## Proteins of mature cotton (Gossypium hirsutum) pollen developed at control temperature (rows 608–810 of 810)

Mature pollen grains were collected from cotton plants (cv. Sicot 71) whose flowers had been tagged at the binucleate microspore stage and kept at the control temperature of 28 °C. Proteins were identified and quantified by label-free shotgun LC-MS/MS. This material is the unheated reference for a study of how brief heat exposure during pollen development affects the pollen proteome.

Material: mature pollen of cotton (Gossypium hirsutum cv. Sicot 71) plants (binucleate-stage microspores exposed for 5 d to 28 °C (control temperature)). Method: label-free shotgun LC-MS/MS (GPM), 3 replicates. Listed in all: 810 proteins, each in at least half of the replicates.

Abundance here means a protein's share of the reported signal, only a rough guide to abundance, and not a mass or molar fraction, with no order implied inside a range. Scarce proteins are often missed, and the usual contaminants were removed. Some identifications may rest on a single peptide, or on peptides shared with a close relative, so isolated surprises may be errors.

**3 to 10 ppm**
A0A1U8HNH9; A0A1U8J917 (uncharacterized protein LOC107903170 isoform X2 {ECO:0000313); A0A1U8JAQ8; A0A1U8JFD4 (uncharacterized protein LOC107906493 {ECO:0000313); A0A1U8JQL0 (prohibitin-1, mitochondrial-like {ECO:0000313); A0A1U8KFL0 (nuclear transport factor 2-like {ECO:0000313); A0A1U8KXS1 (pollen-specific leucine-rich repeat extensin-like protein 4 {ECO:0000313); A0A1U8L8W4 (ABC transporter C family member 5 isoform X1 {ECO:0000313); A0A1U8LCP0 (uncharacterized protein LOC107926088 isoform X2 {ECO:0000313); A0A1U8M3V7; A0A1U8M8G5 (uncharacterized protein LOC107934098 isoform X1 {ECO:0000313); A0A1U8MBX5 (Glucose-1-phosphate adenylyltransferase {ECO:0000256); A0A1U8MCV3 (Serine/threonine-protein phosphatase {ECO:0000256); A0A1U8MR97; A0A1U8N506 (GDP-L-fucose synthase 1-like {ECO:0000313); A0A1U8N5G3 (GDSL esterase/lipase CPRD49-like {ECO:0000313); A0A1U8N679 (acetolactate synthase isozyme 1 large subunit-like {ECO:0000313); A0A1U8PMW7 (alanine aminotransferase 1, mitochondrial-like {ECO:0000313); LOC107887240 (mitochondrial outer membrane protein porin of 36 kDa {ECO:0000313) [A0A1U8HLJ6]; LOC107887246 (zinc finger CCCH domain-containing protein 64-like {ECO:0000313) [A0A1U8HSJ0]; LOC107889030 (1-phosphatidylinositol-3-phosphate 5-kinase FAB1B-like {ECO:0000313) [A0A1U8HS16]; LOC107889502 (Probable plastid-lipid-associated protein 13, chloroplastic) [A0A1U8HTT1]; LOC107889637 (uracil phosphoribosyltransferase {ECO:0000313) [A0A1U8HUE7]; LOC107890643 (vesicle-associated protein 1-2-like {ECO:0000313) [A0A1U8HXA0]; LOC107891553 (dnaJ homolog subfamily B member 13-like {ECO:0000313) [A0A1U8I0W8]; LOC107892018 (protein CASP-like {ECO:0000313) [A0A1U8I9L6]; LOC107892361 (mitochondrial outer membrane protein porin of 34 kDa-like {ECO:0000313) [A0A1U8IAW9]; LOC107893471 (probable steroid-binding protein 3 {ECO:0000313) [A0A1U8ICD9].
LOC107894171 (costars family protein-like {ECO:0000313) [A0A1U8I9T4]; LOC107895146 (Uncharacterized protein isoform X2) [A0A1U8ICE9]; LOC107896282 ((+)-neomenthol dehydrogenase-like {ECO:0000313) [A0A1U8IFH3]; LOC107896296 (copper transport protein ATX1-like {ECO:0000313) [A0A1U8IFS0]; LOC107896521 (vesicle-associated protein 1-2-like {ECO:0000313) [A0A1U8IGE6]; LOC107896736 (alpha-soluble NSF attachment protein-like {ECO:0000313) [A0A1U8IHC3]; LOC107898212 (2-Cys peroxiredoxin BAS1, chloroplastic-like {ECO:0000313) [A0A1U8IM99]; LOC107898752 (procollagen-proline 3-dioxygenase) [A0A1U8INR3]; LOC107900679 (probable methyltransferase PMT21 {ECO:0000313) [A0A1U8IUU2]; LOC107900776 (cytochrome c oxidase subunit 6b-1-like isoform X2 {ECO:0000313) [A0A1U8IV38]; LOC107901047 (ubiquinone biosynthesis protein COQ9-B, mitochondrial-like {ECO:0000313) [A0A1U8IW80]; LOC107901617 (Aspartate aminotransferase {ECO:0000256) [A0A1U8J4Q1]; LOC107901630 (Coatomer subunit beta {ECO:0000256) [A0A1U8J3G6]; LOC107901799 (auxin-repressed 12.5 kDa protein-like isoform X1 {ECO:0000313) [A0A1U8IZB6]; LOC107901816 (vesicle-fusing ATPase-like {ECO:0000313) [A0A1U8J5H9]; LOC107901902 (organellar oligopeptidase A, chloroplastic/mitochondrial-like {ECO:0000313) [A0A1U8IZQ1]; LOC107903492 (2-alkenal reductase (NADP(+)-dependent)-like {ECO:0000313) [A0A1U8J405]; LOC107903965 (Uncharacterized protein) [A0A1U8J5R5]; LOC107904166 (acyl-CoA-binding domain-containing protein 4-like {ECO:0000313) [A0A1U8J6E5]; LOC107904429 (Annexin {ECO:0000256) [A0A1U8J7H8]; LOC107905088 (cytochrome c oxidase subunit 6b-1-like {ECO:0000313) [A0A1U8JEK3]; LOC107907044 (3-oxoacyl- reductase FabG-like {ECO:0000313) [A0A1U8JM06]; LOC107908477 (Glutathione reductase {ECO:0000256) [A0A1U8JLI1]; LOC107908578 (LL-diaminopimelate aminotransferase, chloroplastic-like isoform X2 {ECO:0000313) [A0A1U8JRB1]; LOC107909070 (26S proteasome non-ATPase regulatory subunit 8 homolog A-like {ECO:0000313) [A0A1U8JT25]; LOC107909173 (Ribokinase {ECO:0000256) [A0A1U8JPA8]; LOC107909636 (spermidine synthase 1-like {ECO:0000313) [A0A1U8JR63]; LOC107910478 (programmed cell death protein 4 {ECO:0000313) [A0A1U8JU94].
LOC107910960 (adrenodoxin-like protein, mitochondrial {ECO:0000313) [A0A1U8JVT3]; LOC107911677 (alcohol dehydrogenase 1-like isoform X3 {ECO:0000313) [A0A1U8JXQ6]; LOC107911745 (Cytochrome b-c1 complex subunit Rieske, mitochondrial {ECO:0000256) [A0A1U8K2E0]; LOC107913086 (gamma carbonic anhydrase 1, mitochondrial-like {ECO:0000313) [A0A1U8K3H5]; LOC107913378 (GLABRA2 expression modulator-like {ECO:0000313) [A0A1U8K4J4]; LOC107913432 (gamma carbonic anhydrase-like 1, mitochondrial {ECO:0000313) [A0A1U8K4N7]; LOC107913939 (heat shock 70 kDa protein 14-like {ECO:0000313) [A0A1U8K6H1]; LOC107914032 (arginase 1, mitochondrial {ECO:0000313) [A0A1U8K6W7]; LOC107914045 (Dihydrolipoamide acetyltransferase component of pyruvate dehydrogenase complex {ECO:0000256) [A0A1U8KBB0]; LOC107914284 (thioredoxin H-type-like isoform X2 {ECO:0000313) [A0A1U8KCE7]; LOC107914587 (T-complex protein 1 subunit alpha-like {ECO:0000313) [A0A1U8KEB3]; LOC107914641 (Uncharacterized protein LOC107914641) [A0A1U8K9C3]; LOC107915485 (SWIM-type domain-containing protein) [A0A1U8KCA5]; LOC107915905 (Uncharacterized protein At2g29880-like) [A0A1U8KDK2]; LOC107916374 (beta-fructofuranosidase, insoluble isoenzyme CWINV1-like {ECO:0000313) [A0A1U8KJJ5]; LOC107916590 (60S ribosomal protein L27a-3-like {ECO:0000313) [A0A1U8KFQ5]; LOC107916601 (T-complex protein 1 subunit epsilon {ECO:0000256) [A0A1U8KKA2]; LOC107917602 (Pectate lyase {ECO:0000256) [A0A1U8KIY9]; LOC107917733 (protein DJ-1 homolog B-like {ECO:0000313) [A0A1U8KJ74]; LOC107918001 (pentatricopeptide repeat-containing protein At5g42310, mitochondrial-like {ECO:0000313) [A0A1U8KKI5]; LOC107920102 (adenylate kinase 4-like {ECO:0000313) [A0A1U8KVQ6]; LOC107920581 (40S ribosomal protein S6 {ECO:0000256) [A0A1U8KTR2]; LOC107921225 (Glycosyltransferase {ECO:0000256) [A0A1U8KW09]; LOC107922048 (protein canopy-1 {ECO:0000313) [A0A1U8L2W4]; LOC107922595 (40S ribosomal protein S8 {ECO:0000256) [A0A1U8L483]; LOC107923818 (Mitogen-activated protein kinase {ECO:0000256) [A0A1U8L8H1]; LOC107923929 (probable glucan 1,3-alpha-glucosidase {ECO:0000313) [A0A1U8L4R7]; LOC107924326 (Peptidylprolyl isomerase {ECO:0000256) [A0A1U8LAN5].
LOC107924976 (WEB family protein At1g12150-like {ECO:0000313) [A0A1U8LCZ5]; LOC107925481 (soluble inorganic pyrophosphatase 6, chloroplastic-like {ECO:0000313) [A0A1U8LAP7]; LOC107925881 (eukaryotic translation initiation factor 2 subunit beta-like isoform X2 {ECO:0000313) [A0A1U8LBW5]; LOC107925905 (S-(hydroxymethyl)glutathione dehydrogenase {ECO:0000256) [A0A1U8LG42]; LOC107925917 (probable eukaryotic translation initiation factor 5-1 {ECO:0000313) [A0A1U8LFK5]; LOC107926357 (Ribulose-phosphate 3-epimerase {ECO:0000256) [A0A1U8LDM1]; LOC107926419 (BAG family molecular chaperone regulator 2-like {ECO:0000313) [A0A1U8LDS1]; LOC107927538 (neutral/alkaline invertase 3, chloroplastic-like {ECO:0000313) [A0A1U8LHV4]; LOC107928347 (probable UDP-arabinopyranose mutase 5 isoform X1 {ECO:0000313) [A0A1U8LKA2]; LOC107928919 (vacuolar-sorting receptor 3-like isoform X1 {ECO:0000313) [A0A1U8LQI7]; LOC107929098 (Ethylene-responsive transcription factor ERF096) [A0A1U8LR76]; LOC107930037 (elicitor-responsive protein 3-like {ECO:0000313) [A0A1U8LV19]; LOC107930346 (Elongation factor Tu {ECO:0000256) [A0A1U8LSB5]; LOC107930937 (acyl-CoA-binding domain-containing protein 4-like {ECO:0000313) [A0A1U8LY55]; LOC107930946 (protein C2-DOMAIN ABA-RELATED 4-like {ECO:0000313) [A0A1U8LUF0]; LOC107931493 (alanine--tRNA ligase-like isoform X2 {ECO:0000313) [A0A1U8LWC8]; LOC107931602 (cytochrome b-c1 complex subunit 8-like {ECO:0000313) [A0A1U8LWX8]; LOC107931936 (Cytochrome b-c1 complex subunit 6 {ECO:0000256) [A0A1U8M1I3]; LOC107931992 (vacuolar protein sorting-associated protein 32 homolog 2-like {ECO:0000313) [A0A1U8LXV0]; LOC107932833 (Glycoside hydrolase family 9 A4 {ECO:0000313) [A0A068EUQ1]; LOC107933011 (3-hydroxyisobutyryl-CoA hydrolase-like protein 3, mitochondrial isoform X1 {ECO:0000313) [A0A1U8M514]; LOC107933037 (Uncharacterized protein YwkD) [A0A1U8M1J8]; LOC107933651 (coatomer subunit zeta-2-like {ECO:0000313) [A0A1U8M786]; LOC107933996 (Transmembrane 9 superfamily member {ECO:0000256) [A0A1U8M4W0]; LOC107935941 (Alpha-1,4 glucan phosphorylase {ECO:0000256) [A0A1U8MBE3]; LOC107935967 (40S ribosomal protein S28 {ECO:0000313) [A0A1U8MES2]; LOC107936015 (p-loop NTPase domain-containing protein LPA1 homolog 2-like isoform X1 {ECO:0000313) [A0A1U8MEY6]; LOC107936474 (tryptophan synthase alpha chain-like isoform X1 {ECO:0000313) [A0A1U8MGH7].
LOC107936555 (22alpha-hydroxysteroid 23-monooxygenase) [A0A1U8MDD7]; LOC107936704 (transcription factor EGL1-like {ECO:0000313) [A0A1U8MDT8]; LOC107936950 (V-type proton ATPase subunit a {ECO:0000256) [A0A1U8MI42]; LOC107936995 (NADP-dependent D-sorbitol-6-phosphate dehydrogenase-like {ECO:0000313) [I7CUD1]; LOC107937089 (protein transport protein Sec61 subunit gamma-like {ECO:0000313) [A0A1U8MF53]; LOC107937288 (60S ribosomal protein L28-1-like {ECO:0000313) [A0A1U8MFL8]; LOC107937568 (T-complex protein 1 subunit beta-like {ECO:0000313) [A0A1U8MGP5]; LOC107937912 (AIG2-like protein isoform X2 {ECO:0000313) [A0A1U8MLD7]; LOC107938158 (repressed by EFG1 protein 1-like {ECO:0000313) [A0A1U8MIQ5]; LOC107938638 (Ethylene-responsive transcription factor 13) [A0A1U8MP24]; LOC107938814 (26S protease regulatory subunit 8 homolog A-like {ECO:0000313) [A0A1U8ML42]; LOC107939077 (probable prolyl 4-hydroxylase 7 {ECO:0000313) [A0A1U8MM16]; LOC107940993 (heat shock factor-binding protein 1-like isoform X2 {ECO:0000313) [A0A1U8MWK0]; LOC107941675 (Glycerol-3-phosphate dehydrogenase {ECO:0000256) [A0A1U8MYT0]; LOC107941697 (CBM20 domain-containing protein) [A0A1U8MYW6]; LOC107941791 (26S proteasome regulatory subunit 4 homolog A {ECO:0000313) [A0A1U8MVM7]; LOC107942589 (eukaryotic translation initiation factor 2 subunit beta-like {ECO:0000313) [A0A1U8MY99]; LOC107942969 (NADH dehydrogenase 1 alpha subcomplex subunit 2-like {ECO:0000313) [A0A1U8N302]; LOC107943445 (Coiled-coil-helix-coiled-coil-helix domain-containing protein 3, mitochondrial-like) [A0A1U8N0Q2]; LOC107945391 (40S ribosomal protein S6 {ECO:0000256) [I3NMW8]; LOC107945748 (molybdate-anion transporter-like {ECO:0000313) [A0A1U8N8D1]; LOC107946467 (phosphoenolpyruvate carboxylase 4-like {ECO:0000313) [A0A1U8NEL4]; LOC107947100 (6-phosphogluconate dehydrogenase, decarboxylating {ECO:0000256) [A0A1U8NDS2]; LOC107949186 (beta-xylosidase/alpha-L-arabinofuranosidase 2-like {ECO:0000313) [A0A1U8NN89]; LOC107949282 (Uncharacterized protein isoform X1) [A0A1U8NN57]; LOC107949690 (Glutamate dehydrogenase {ECO:0000256) [A0A1U8NPP3]; LOC107949693 (Thiamine pyrophosphokinase {ECO:0000256) [A0A1U8NPP8]; LOC107949839 (delta-1-pyrroline-5-carboxylate dehydrogenase 12A1, mitochondrial-like {ECO:0000313) [A0A1U8NM67].
LOC107950318 (Homoserine dehydrogenase {ECO:0000256) [A0A1U8NP49]; LOC107950663 (Beta-fructofuranosidase, insoluble isoenzyme CWINV1) [A0A1U8NQB9]; LOC107950709 (cation/H(+) antiporter 19-like {ECO:0000313) [A0A1U8NQ55]; LOC107952527 (V-type proton ATPase subunit G {ECO:0000256) [A0A1U8NWB9]; LOC107952773 (Mesoderm development candidate 2) [A0A1U8NZQ0]; LOC107952954 (dynamin-related protein 1B-like {ECO:0000313) [A0A1U8NXQ0]; LOC107953489 (protein SPIRAL1-like 3 {ECO:0000313) [A0A1U8P264]; LOC107953542 (betaine aldehyde dehydrogenase 1, chloroplastic-like isoform X1 {ECO:0000313) [A0A1U8NZH3]; LOC107953918 (beta-glucosidase 44-like {ECO:0000313) [A0A1U8P0W3]; LOC107954318 (Peptidyl-prolyl cis-trans isomerase {ECO:0000256) [A0A1U8P2I6]; LOC107954620 (dolichyl-diphosphooligosaccharide--protein glycosyltransferase subunit 2-like {ECO:0000313) [A0A1U8P663]; LOC107955544 (mitochondrial outer membrane protein porin of 34 kDa-like {ECO:0000313) [A0A1U8P6T0]; LOC107956822 (lipoxygenase homology domain-containing protein 1-like {ECO:0000313) [A0A1U8P9E1]; LOC107957083 (dihydroxy-acid dehydratase, chloroplastic-like {ECO:0000313) [A0A1U8PCH0]; LOC107958611 (mitochondrial outer membrane protein porin of 34 kDa-like {ECO:0000313) [A0A1U8PHZ1]; LOC107959367 (Poly polymerase {ECO:0000256) [A0A1U8PIA4]; LOC107960217 (Uncharacterized protein At4g28440) [A0A1U8PLC9]; LOC107960649 (Retrotransposon gag domain-containing protein) [A0A1U8PMM9]; LOC107963679 (3-hydroxy-3-methylglutaryl coenzyme A synthase {ECO:0000256) [A0A1U8PWT2]; LOC107963722 (NADH-ubiquinone oxidoreductase 20.9 kDa subunit-like {ECO:0000313) [A0A1U8PWX4]; nad7 (NADH dehydrogenase subunit 7 {ECO:0000313) [S4SKZ1]; UBC1 (Ubiquitin-conjugating enzyme E2 {ECO:0000313) [Q84K64].

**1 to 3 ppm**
A0A1U8KQB3 (metacaspase-4-like {ECO:0000313); A0A1U8KSH9 (dihydrolipoyllysine-residue succinyltransferase component of 2-oxoglutarate dehydrogenase complex 2, mitochondrial-like isoform X1 {ECO:0000313); A0A1U8LBL4 (uncharacterized protein LOC107925782 {ECO:0000313); FER3 (Ferritin {ECO:0000256) [A0A0U2L6E0]; LOC107887148 (protein decapping 5 isoform X2 {ECO:0000313) [A0A1U8HTW1]; LOC107889220 (thioredoxin-like protein Clot {ECO:0000313) [A0A1U8HYN5]; LOC107889720 (Pectate lyase) [A0A1U8HUQ4]; LOC107890637 (plasminogen activator inhibitor 1 RNA-binding protein-like {ECO:0000313) [A0A1U8HXA1]; LOC107891831 (L-type lectin-domain containing receptor kinase IX.1) [A0A1U8I7Q0]; LOC107891895 (60S ribosomal protein L14-2-like {ECO:0000313) [A0A1U8I242]; LOC107891918 (universal stress protein YxiE-like {ECO:0000313) [A0A1U8I274]; LOC107894947 (V-type proton ATPase subunit F {ECO:0000256) [A0A1U8IBW8]; LOC107897506 (uveal autoantigen with coiled-coil domains and ankyrin repeats-like {ECO:0000313) [A0A1U8IPZ5]; LOC107904667 (eukaryotic peptide chain release factor GTP-binding subunit ERF3A-like isoform X1 {ECO:0000313) [A0A1U8J8D1]; LOC107904947 (COP9 signalosome complex subunit 4-like {ECO:0000313) [A0A1U8J9H7]; LOC107906100 (chaperonin CPN60-like 2, mitochondrial {ECO:0000313) [A0A1U8JDV2]; LOC107907848 (Serine/threonine-protein phosphatase 7 long form homolog) [A0A1U8JQP7]; LOC107909612 (Formin-like protein {ECO:0000256) [A0A1U8JVA2]; LOC107910378 (Proteasome subunit beta {ECO:0000256) [A0A1U8JTT9]; LOC107912210 (Acyl-coenzyme A oxidase {ECO:0000256) [A0A1U8K474]; LOC107913054 (phosphatidylinositol/phosphatidylcholine transfer protein SFH12-like isoform X1 {ECO:0000313) [A0A1U8K3D9]; LOC107920267 (Non-haem dioxygenase N-terminal domain-containing protein) [A0A1U8KX82]; LOC107928548 (alanine--glyoxylate aminotransferase 2 homolog 3, mitochondrial-like isoform X1 {ECO:0000313) [A0A1U8LL95]; LOC107931157 (probable calcium-binding protein CML21 {ECO:0000313) [A0A1U8LV28]; LOC107934263 (Uncharacterized protein) [A0A1U8M994].
LOC107934439 (Receptor-like protein 7) [A0A1U8M9Y3]; LOC107937220 (Oxidation resistance protein 1) [A0A1U8MFK6]; LOC107938343 (Cellulose synthase {ECO:0000256) [A0A1U8MN57]; LOC107942461 (Uncharacterized protein At2g34160-like) [A0A1U8MXT3]; LOC107945989 (ABC transporter B family member 4-like {ECO:0000313) [A0A1U8N9K0]; LOC107948477 (activator of 90 kDa heat shock protein ATPase homolog {ECO:0000313) [A0A1U8NKW6]; LOC107952833 (activator of 90 kDa heat shock protein ATPase homolog {ECO:0000313) [A0A1U8NZL1]; LOC107953609 (Cytosine-specific methyltransferase) [A0A1U8P272]; LOC107958010 (E3 ubiquitin-protein ligase) [A0A1U8PDC2]; LOC107961443 (Purple acid phosphatase {ECO:0000256) [A0A1U8PS19]; LOC107961671 (protein LSM12 homolog {ECO:0000313) [A0A1U8PPZ9]; LOC107961844 (protein STRUBBELIG-RECEPTOR FAMILY 6-like {ECO:0000313) [A0A1U8PQN6].

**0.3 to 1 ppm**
LOC107889753 (Fructokinase-like 1, chloroplastic) [A0A1U8HUU6]; LOC107898813 (protein translation factor SUI1 homolog 2-like isoform X2 {ECO:0000313) [A0A1U8IPA9]; LOC107924087 (acyl-coenzyme A thioesterase 9, mitochondrial-like {ECO:0000313) [A0A1U8L904]; LOC107924906 (probable NAD(P)H dehydrogenase (Quinone) FQR1-like 1 {ECO:0000313) [A0A1U8L8P0].